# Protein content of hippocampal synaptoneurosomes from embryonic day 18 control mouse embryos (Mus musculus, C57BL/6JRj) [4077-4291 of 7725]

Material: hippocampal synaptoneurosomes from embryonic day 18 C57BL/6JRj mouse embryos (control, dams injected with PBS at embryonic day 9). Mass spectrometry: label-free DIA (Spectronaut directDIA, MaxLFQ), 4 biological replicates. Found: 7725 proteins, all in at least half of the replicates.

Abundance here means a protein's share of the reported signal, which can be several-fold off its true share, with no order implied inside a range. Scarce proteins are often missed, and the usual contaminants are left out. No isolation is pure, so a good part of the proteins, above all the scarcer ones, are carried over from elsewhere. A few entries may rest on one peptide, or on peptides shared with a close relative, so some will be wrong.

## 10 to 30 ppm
Gene name,Known location
Abcf3,
Acad11,peroxisome and mitochondrion
Acap2,endosome membrane and cell membrane
Acbd6,cytoplasm and nucleus
Actg2,cytoplasm and cytoskeleton
Aldh16a1,
Als2,
Amacr,peroxisome and mitochondrion
Ankrd27,early endosome and late endosome
Anp32b,nucleus
Ap3m2,Golgi and cytoplasmic vesicle membrane
Apaf1,cytoplasm
Aph1b,membrane
Apoa4,secreted
Arhgap12,
Arln,endoplasmic reticulum
Asf1a,nucleus and chromosome
Asphd2,membrane
Atg5,cytoplasm and preautophagosomal structure membrane
Atp13a3,recycling endosome membrane and early endosome membrane
Brinp2,secreted
Cacng2,membrane and synapse
Calcoco1,cytoplasm and nucleus
Camk1,cytoplasm and nucleus
Camkk2,nucleus and cytoplasm
Casd1,Golgi
Ccdc50,cytoplasm
Cd151,cell membrane
Cdk17,
Cep131,cytoplasm and cytoskeleton
Chordc1,
Clcn7,lysosome
Cmc4,mitochondrion
Cmya5,nucleus and cytoplasm
Cnnm2,cell membrane
Cpne2,cytoplasm and nucleus
Crebbp,cytoplasm and nucleus
Crkl,
Crtap,secreted and extracellular space
Cstpp1,cytoplasm and cytoskeleton
Cul7,cytoplasm and cytoskeleton
Cxcr4,cell membrane and cell junction
Cyld,cytoplasm and perinuclear region
Cyth3,cytoplasm and cytosol
Daam2,
Dctpp1,cytoplasm and cytosol
Dennd1a,cytoplasmic vesicle and clathrin-coated vesicle membrane
Dlgap1,cell membrane and postsynaptic density
Dnajc16,endoplasmic reticulum
Dnajc9,nucleus and cytoplasm
Dnal4,cytoplasm and cytoskeleton
Drap1,nucleus
Eea1,cytoplasm and early endosome membrane
Eif2b1,cytoplasm and cytosol
Elavl4,cytoplasm and perikaryon
Ensa,cytoplasm
Eras,cell membrane
Fam91a1,Golgi and cytoplasmic vesicle
Fastkd5,mitochondrion
Flii,nucleus and cytoplasm
Foxred2,endoplasmic reticulum
Frem2,cell membrane
Fuca1,lysosome
Gfod2,secreted and extracellular space
Gga3,Golgi and endosome membrane
Ggh,secreted and extracellular space
Glt8d1,membrane
Gmeb1,nucleus and cytoplasm
Gnb5,membrane
Gprin3,
Grk6,membrane
Grpel2,mitochondrion
Gsn,cytoplasm and cytoskeleton
Gtdc1,cytoplasm and nucleus
Gtf2e2,nucleus
Gtf2f1,nucleus
Hddc2,
Hdgfl2,cytoplasm and nucleus
Hectd3,cytoplasm and perinuclear region
Herc4,cytoplasm and cytosol
Hgsnat,lysosome
Hid1,cytoplasm and Golgi
Hs6st1,membrane
Htt,cytoplasm and nucleus
Ift22,cell projection and cilium
Inpp5f,membrane and clathrin-coated pit
Kif21a,cytoplasm and cytoskeleton
Kpna2,cytoplasm and nucleus
Lims1,cell junction and focal adhesion
Lipt2,mitochondrion
Lmbrd2,cell membrane
Lrch1,cytoplasm
Lrfn5,membrane
Lrig1,cell membrane
Lsm8,nucleus
Luc7l,
Macroh2a2,nucleus and chromosome
Magee1,cytoplasm and perinuclear region
Map1lc3a,endomembrane system and cytoplasmic vesicle
Map2k2,cytoplasm and membrane
Map4k3,
Map9,cytoplasm and cytoskeleton
Mapk1ip1l,
Mettl15,mitochondrion
Mettl17,mitochondrion
Mfsd1,lysosome
Mfsd5,cell membrane
Mix23,
Mlf2,cytoplasm and nucleus
Mon1b,
Mrpl33,mitochondrion
Mrps12,mitochondrion
Msto1,mitochondrion and cytoplasm
Mtif3,mitochondrion
Mxra7,membrane
Myo16,cytoplasm
Nicol1,secreted and cytoplasm
Nid1,secreted and extracellular space
Nmnat1,nucleus and cytoplasm
Nsun2,nucleus and nucleolus
Nudt9,mitochondrion
Osbpl10,cytoplasm and cytoskeleton
Osbpl1a,late endosome
Pacsin1,cytoplasm and cell projection
Pcnp,nucleus
Pde12,mitochondrion
Pex10,peroxisome
Pex6,cytoplasm and cytosol
Phf6,nucleus and nucleolus
Phkb,cell membrane
Pign,endoplasmic reticulum
Plpp7,nucleus and endoplasmic reticulum
Plvap,cell membrane and membrane
Pnkd,cell membrane and mitochondrion
Ppif,mitochondrion
Ppp1r14b,cytoplasm
Ppp1r3f,membrane
Ppp4c,cytoplasm and nucleus
Prg4,secreted
Prkag1,
Prkca,cytoplasm and cell membrane
Prkci,cytoplasm and membrane
Psenen,endoplasmic reticulum and Golgi
Psmg2,nucleus
Ptpn12,cytoplasm and cell junction
Purg,nucleus
Pwp1,nucleus and nucleolus
Qsox2,membrane
Rab40c,cell membrane and cytoplasm
Rabgap1l,early endosome and Golgi
Ranbp9,cytoplasm and cell membrane
Rela,nucleus and cytoplasm
Rhbdd2,Golgi
Rnf130,membrane and cytoplasm
Rnf14,cytoplasm and nucleus
Rnf157,cytoplasm
Sarnp,nucleus
Sbf2,cytoplasm and perinuclear region
Sec61g,endoplasmic reticulum
Selenoi,endoplasmic reticulum
Serinc3,cell membrane and Golgi
Serpina1a/Serpina1b/Serpina1c,secreted
Serpinc1,secreted and extracellular space
Sh2b1,cytoplasm and membrane
Sh3gl3,cytoplasm and early endosome membrane
Shb,cytoplasm and cell membrane
Slc12a4,cell membrane
Slc1a5,cell membrane and melanosome
Slc20a2,cell membrane and apical cell membrane
Slc35a2,Golgi
Slc7a1,cell membrane
Slc7a4,membrane
Slitrk1,membrane and secreted
Smarcd3,nucleus
Snrpb/Snrpn,cytoplasm and cytosol
Socs5,
Srebf2,endoplasmic reticulum and Golgi
Ssrp1,nucleus and chromosome
Stam2,cytoplasm and early endosome membrane
Stxbp5l,cytoplasm and cell membrane
Syvn1,endoplasmic reticulum
Tacc1,cytoplasm and nucleus
Tbc1d4,cytoplasm
Tex9,cytoplasm and cytoskeleton
Thyn1,nucleus
Tial1,nucleus and cytoplasm
Tlcd4,membrane
Tle5,nucleus
Tmem117,cell membrane
Tmem132d,membrane
Tmem18,cytoplasm and nucleus
Tmem234,membrane
Tmem50b,endoplasmic reticulum and Golgi
Tprg1l,cytoplasmic vesicle and secretory vesicle
Trip13,
Trmt112,nucleus and nucleoplasm
Tsc22d4,nucleus and cytoplasm
Tuba3a,cytoplasm and cytoskeleton
Tubb1,cytoplasm and cytoskeleton
Tubgcp6,cytoplasm and cytoskeleton
Uba6,
Ubash3b,cytoplasm and nucleus
Ube2e3,nucleus and cytoplasm
Ube2r2,
Uckl1,cytoplasm and nucleus
Umps,
Usp20,cytoplasm and endoplasmic reticulum
Usp33,cytoplasm and perinuclear region
Vps33b,late endosome membrane and lysosome
Wdr26,cytoplasm and nucleus
Wnt5a,secreted and extracellular space
Ythdc2,cytoplasm and perinuclear region
Zdhhc13,Golgi and cytoplasmic vesicle membrane
Zfr,nucleus and cytoplasm
Zwint,nucleus and chromosome